PFKFB4 6-phosphofructo-2-kinase/fructose-2,6-biphosphatase 4 in Gallus gallus

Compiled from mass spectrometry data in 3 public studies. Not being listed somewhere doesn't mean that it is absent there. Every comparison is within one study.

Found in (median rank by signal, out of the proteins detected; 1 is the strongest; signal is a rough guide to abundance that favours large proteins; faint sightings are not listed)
* breast muscle [rank 610 of 1300 (1 study)]
* brain [rank 1500 of 6300 (1 study)]
* liver [rank 3000 of 5300 (1 study)]